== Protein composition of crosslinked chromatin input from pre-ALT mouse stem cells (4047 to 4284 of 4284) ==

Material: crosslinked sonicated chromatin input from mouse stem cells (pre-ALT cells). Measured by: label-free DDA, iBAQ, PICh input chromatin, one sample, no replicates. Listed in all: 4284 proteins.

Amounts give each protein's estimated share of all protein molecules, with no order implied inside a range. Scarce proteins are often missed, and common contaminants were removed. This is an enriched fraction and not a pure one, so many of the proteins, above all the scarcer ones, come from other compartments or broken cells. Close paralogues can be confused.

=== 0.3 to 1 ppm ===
Adnp2; Bag5; Cdk13; Esco2; Fancf; Gne; Gon4l; Hsd17b8; Itgb3bp; Kmt2a; Knstrn; Map2k4; Med27; Phf8; Prdm5; Ptar1; Rad54l; Rbm15b; Tada3; Tmed2; Wac; Wwc2; Zfp646.
Znf143; Znf296.

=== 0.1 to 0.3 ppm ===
Acd; Actr8; Aebp2; Ahi1; Aptx; Arap1; Arhgap17; Arid1b.
Arid5b; Armcx4; Atad2; Atf2; Bbx; Bcl9; Bclaf3; Bcor.
Cabin1; Casp8ap2; Ccdc174; Cdca5; Cdk8/Cdk19; Cdkal1; Cenpi; Cenpu.
Chd2; Chd6; Clk1/Clk4; Cobl; Coil; Cop1; Coro7; Cutc.
Dcaf4; Dclre1b; Dclre1c; Ddx59; Depdc7; Dgcr8; Dhx16; Dtx3l.
Elf1; Eppk1; Ercc6l2; Exoc8; Fam98b; Fancm; Fbh1; Foxk1.
G2e3; Gbe1; Gm45871; Gm4631; Gtf2h1; Hal; Hectd4; Herc2.
Hic2; Hira; Ino80c; Irf2bp1; Kansl3; Kat6a; Kdm6b; Lage3.
Lemd3; Leng1; Lrp2; Mapk13; Mastl; Mccc1; Mcph1; Med1.
Mettl4; Mettl5; Mis18a; Mis18bp1; Mllt1; Mllt10; Mllt6; Mnat1.
Mpg; Mphosph6; Nudt2; Palm3; Papolg; Patj; Pdp2; Pik3c2a.
Pnma5; Polg2; Pot1b; Prdm2; Rad51ap1; Rad54l2; Rbm19; Recql4.
Rlf; Rmi1; Rnaseh2b; Rnf168; Rtkn2; Sf3b5; Sipa1l3; Smad5/Smad1.
Snapc4; Taf3; Tatdn2; Tbcel; Tet2; Tfap2c; Thap12; Thbs4/Comp/Thbs3.
Ticrr; Tlk1; Tonsl; Tp53rkb; Trim6; Trrap; Ttc14; Twnk.
Ubn2; Ubr3; Upf2; Utp14b; Zbtb10; Zbtb17; Zbtb8b; Zc3h13.
Zfc3h1; Zfp280b; Zfp384; Zfp617; Zfp930; Zmat2; Znf24; Znf318.
Znf431; Znf574; Znf592; Znf710; Znf830; Zxdc; Zzz3.

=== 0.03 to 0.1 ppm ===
Asxl1; Atad2b; Baz2b; Bnc2; Brip1; Cenpl; Cic; Clk3; Cxxc1; Cyb5r4; Ddx55; Ercc4; Fbxl18; Fmnl2; Gm14401; Heatr5b; Klhl22; Kmt2d.
Lrif1; Mau2; Med12; Mms22l; Ncoa3; Pabir1/Pabir2; Pcyt1a; Pfkfb1; Pms2; Polr1e; Prkcd; Raph1; Rarg; Rbl1; Rfwd3; Rnf169; Rtel1; Serpine2.
Setd5; Sh3glb2; Slf2; Spata31h1; Spdl1; Taf1a; Tdp1; Trim13; Ttc38; Usp22; Usp37; Zbtb21; Zbtb8a; Zfp1004; Zfp292; Zfp397; Zfp407; Zfp998.
Zkscan16; Znf518b; Zscan26.

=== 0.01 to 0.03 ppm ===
Brpf3; Dnah2; Enc1; Maz; Polr3e; Rai1; Setdb2; Smarca1; Zc3h4; Zfp60; Znf280d; Znf516.

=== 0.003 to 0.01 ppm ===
Clspn.